# Guanosine (entries 1 to 212 of 637)

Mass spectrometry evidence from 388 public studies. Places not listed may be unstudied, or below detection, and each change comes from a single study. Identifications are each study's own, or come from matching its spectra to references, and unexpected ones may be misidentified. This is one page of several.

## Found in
liver (Mus musculus) | 26 studies
blood serum (Homo sapiens) | 16 studies
heart (Mus musculus) | 13 studies
blood plasma (Homo sapiens) | 11 studies
feces (Homo sapiens) | 10 studies
blood serum (Mus musculus) | 10 studies
blood plasma (Mus musculus) | 9 studies
kidney (Mus musculus) | 8 studies
feces (Mus musculus) | 8 studies
cecal contents (Mus musculus) | 8 studies
infected red blood cells (Plasmodium falciparum with Homo sapiens) | 8 studies
urine (Homo sapiens) | 7 studies
brain (Mus musculus) | 7 studies
lung (Mus musculus) | 7 studies
K562 cells (Homo sapiens) | 6 studies
liver (Rattus norvegicus) | 6 studies
liver (Homo sapiens) | 5 studies
hippocampus (Mus musculus) | 5 studies
cerebrospinal fluid (Homo sapiens) | 4 studies
gastrocnemius muscle (Mus musculus) | 4 studies
bone marrow-derived macrophages (Mus musculus) | 4 studies
spleen (Mus musculus) | 4 studies
cultured cells (Saccharomyces cerevisiae) | 4 studies
feces (microbial community with Homo sapiens) | 4 studies
saliva (Homo sapiens) | 3 studies
MDA-MB-231 cells (Homo sapiens) | 3 studies
urine (Mus musculus) | 3 studies
cerebrospinal fluid (Mus musculus) | 3 studies
colon (Mus musculus) | 3 studies
cecum (Mus musculus) | 3 studies
hippocampus (Rattus norvegicus) | 3 studies
skeletal muscle (Bos taurus) | 2 studies
L1 larva (Caenorhabditis elegans) | 2 studies
blood serum (Canis lupus familiaris) | 2 studies
larva (Danio rerio) | 2 studies
liver (Danio rerio) | 2 studies
whole body (Drosophila melanogaster) | 2 studies
head (Drosophila melanogaster) | 2 studies
cultured cells (Escherichia coli) | 2 studies
prostate cancer cell lines (Homo sapiens) | 2 studies
stomach cancer cell lines (Homo sapiens) | 2 studies
thyroid cancer cells (Homo sapiens) | 2 studies
urinary tract cancer cells (Homo sapiens) | 2 studies
MDA-MB-468 cells (Homo sapiens) | 2 studies
fibroblasts (Homo sapiens) | 2 studies
induced neurons (Homo sapiens) | 2 studies
MCF7 cells (Homo sapiens) | 2 studies
BT-474 cells (Homo sapiens) | 2 studies
left ventricle (Homo sapiens) | 2 studies
cerebellum (Homo sapiens) | 2 studies
HEK293 cells (Homo sapiens) | 2 studies
placenta (Mus musculus) | 2 studies
quadriceps muscle (Mus musculus) | 2 studies
small intestine contents (Mus musculus) | 2 studies
skeletal muscle (Mus musculus) | 2 studies
heart ventricle (Mus musculus) | 2 studies
brown adipose tissue (Mus musculus) | 2 studies
cerebral cortex (Mus musculus) | 2 studies
retina (Mus musculus) | 2 studies
colon contents (Mus musculus) | 2 studies
frontal cortex (Mus musculus) | 2 studies
cortex (Mus musculus) | 2 studies
hypothalamus (Rattus norvegicus) | 2 studies
brain (Rattus norvegicus) | 2 studies
blood plasma (Rattus norvegicus) | 2 studies
heart (Rattus norvegicus) | 2 studies
right ventricle (Rattus norvegicus) | 2 studies
cultured cells (Salmonella enterica) | 2 studies
feces (microbial community with Mus musculus) | 2 studies
sea ice (microbial community) | 2 studies
seawater (microbial community) | 2 studies
surface seawater (microbial community) | 2 studies
plant tissue (Aconitum carmichaelii) | 1 study
eggs (Aedes albopictus) | 1 study
plant tissue (Albizia julibrissin) | 1 study
several tissues (Allium macrostemon) | 1 study
whole animal (Aphaenogaster picea) | 1 study
whole body (Apis mellifera) | 1 study
seedling (Arabidopsis thaliana) | 1 study
seedling shoots (Arabidopsis thaliana) | 1 study
inflorescence (Arabidopsis thaliana) | 1 study
leaf (Arabidopsis thaliana) | 1 study
root (Arabidopsis thaliana) | 1 study
mixed tissues (Ardisia japonica) | 1 study
plant tissue (Arundina graminifolia) | 1 study
cultured cells (Auxenochlorella protothecoides) | 1 study
merozoites (Babesia divergens) | 1 study
cultured cells (Bacillus subtilis) | 1 study
plant tissue (Bassia scoparia) | 1 study
cultured cells (Beauveria bassiana) | 1 study
plant tissue (Bletilla striata) | 1 study
plant tissue (Boehmeria nivea) | 1 study
blood plasma (Bos taurus) | 1 study
uterine fluid (Bos taurus) | 1 study
plant tissue (Broussonetia papyrifera) | 1 study
whole animal (Caenorhabditis elegans) | 1 study
cultured cells (Candida albicans) | 1 study
duodenum (Canis lupus familiaris) | 1 study
ileum (Canis lupus familiaris) | 1 study
colon (Canis lupus familiaris) | 1 study
rectum (Canis lupus familiaris) | 1 study
MDCK cells (Canis lupus familiaris) | 1 study
multiple tissues (Canna indica) | 1 study
milk (Capra hircus) | 1 study
edible part (Capsicum annuum) | 1 study
mixed tissues (Carica papaya) | 1 study
hemolymph (Cherax tenuimanus) | 1 study
cultured cells (Chlamydomonas reinhardtii) | 1 study
several tissues (Citrus trifoliata) | 1 study
plant tissue (Clematis chinensis) | 1 study
plant tissue (Coffea arabica) | 1 study
plant tissue (Coptis chinensis) | 1 study
several tissues (Coriandrum sativum) | 1 study
mother bulb (Corydalis yanhusuo) | 1 study
son bulb (Corydalis yanhusuo) | 1 study
mixed tissues (Crataegus pinnatifida) | 1 study
plant tissue (Cucurbita moschata) | 1 study
plant tissue (Cycas revoluta) | 1 study
root (Cynodon transvaalensis with Belonolaimus longicaudatus) | 1 study
embryo (Danio rerio) | 1 study
brain (Danio rerio) | 1 study
eye (Danio rerio) | 1 study
fin (Danio rerio) | 1 study
heart (Danio rerio) | 1 study
intestine (Danio rerio) | 1 study
muscle (Danio rerio) | 1 study
blood serum (Danio rerio) | 1 study
larva (Drosophila melanogaster) | 1 study
whole body (Drosophila pseudoobscura) | 1 study
whole body (Drosophila sechellia) | 1 study
whole body (Drosophila simulans) | 1 study
larva (Duponchelia fovealis) | 1 study
larva (Duponchelia fovealis with Beauveria bassiana) | 1 study
cultured cells (Edwardsiella tarda) | 1 study
cultured cells (Eggerthella lenta) | 1 study
fruit (Eriobotrya japonica) | 1 study
plant tissue (Erythrina variegata) | 1 study
feces (Felis catus) | 1 study
mixed tissues (Ficus carica) | 1 study
plant tissue (Forsythia viridissima) | 1 study
edible part (Fragaria x ananassa) | 1 study
cultured cells (Fusobacterium nucleatum) | 1 study
plant tissue (Glycine max) | 1 study
latex (Hevea brasiliensis) | 1 study
autonomic ganglia cancer cell lines (Homo sapiens) | 1 study
biliary tract cancer cell lines (Homo sapiens) | 1 study
bone cancer cell lines (Homo sapiens) | 1 study
breast cancer cell lines (Homo sapiens) | 1 study
central nervous system cancer cell lines (Homo sapiens) | 1 study
endometrium cancer cell lines (Homo sapiens) | 1 study
haematopoietic and lymphoid cancer cell lines (Homo sapiens) | 1 study
kidney cancer cell lines (Homo sapiens) | 1 study
large intestine cancer cell lines (Homo sapiens) | 1 study
liver cancer cell lines (Homo sapiens) | 1 study
lung cancer cell lines (Homo sapiens) | 1 study
esophagus cancer cell lines (Homo sapiens) | 1 study
ovary cancer cell lines (Homo sapiens) | 1 study
pancreas cancer cell lines (Homo sapiens) | 1 study
pleura cancer cell lines (Homo sapiens) | 1 study
salivary gland cancer cell lines (Homo sapiens) | 1 study
skin cancer cell lines (Homo sapiens) | 1 study
soft tissue cancer cell lines (Homo sapiens) | 1 study
upper aerodigestive tract cancer cell lines (Homo sapiens) | 1 study
A549 cells (Homo sapiens) | 1 study
A549 cells (Homo sapiens with Rickettsia parkeri) | 1 study
blood (Homo sapiens) | 1 study
colon (Homo sapiens) | 1 study
SNU-668 cells (Homo sapiens) | 1 study
pancreas (Homo sapiens) | 1 study
scalp (Homo sapiens) | 1 study
glioblastoma stem cells (Homo sapiens) | 1 study
AML cell lines (Homo sapiens) | 1 study
keratinocytes (Homo sapiens) | 1 study
melanoma cells (Homo sapiens) | 1 study
pancreatic cyst fluid (Homo sapiens) | 1 study
pluripotent stem cells (Homo sapiens) | 1 study
prostate (Homo sapiens) | 1 study
muscle (Homo sapiens) | 1 study
HT-29 cells (Homo sapiens) | 1 study
breast milk (Homo sapiens) | 1 study
HepG2 cells (Homo sapiens) | 1 study
neuroblastoma cell lines (Homo sapiens) | 1 study
osteosarcoma cell lines (Homo sapiens) | 1 study
ovarian cancer cell lines (Homo sapiens) | 1 study
pancreatic cancer cell lines (Homo sapiens) | 1 study
soft tissue sarcoma cells (Homo sapiens) | 1 study
upper aerodigestive cancer cells (Homo sapiens) | 1 study
blood serum (Homo sapiens with Plasmodium falciparum) | 1 study
NCI/ADR-RES cells (Homo sapiens) | 1 study
jejunum lumen (Homo sapiens) | 1 study
8988T cells (Homo sapiens) | 1 study
HT-1080 cells (Homo sapiens) | 1 study
HaCaT cells (Homo sapiens) | 1 study
HK-2 cells (Homo sapiens) | 1 study
786-O cells (Homo sapiens) | 1 study
786-M1A cells (Homo sapiens) | 1 study
786-M2A cells (Homo sapiens) | 1 study
HOG cells (Homo sapiens) | 1 study
U2OS cells (Homo sapiens) | 1 study
monocyte-derived macrophages (Homo sapiens) | 1 study
midbrain organoids (Homo sapiens) | 1 study
intestinal lumen (Homo sapiens) | 1 study
stool (Homo sapiens) | 1 study
neutrophils (Homo sapiens) | 1 study
thyroid (Homo sapiens) | 1 study
fallopian tube epithelial cells (Homo sapiens) | 1 study
ovarian cancer cells (Homo sapiens) | 1 study
UOK262 cells (Homo sapiens) | 1 study
A375 cells (Homo sapiens) | 1 study
inferior temporal gyrus (Homo sapiens) | 1 study
ICC21 cells (Homo sapiens) | 1 study
prostate tumor xenograft (Homo sapiens with Mus musculus) | 1 study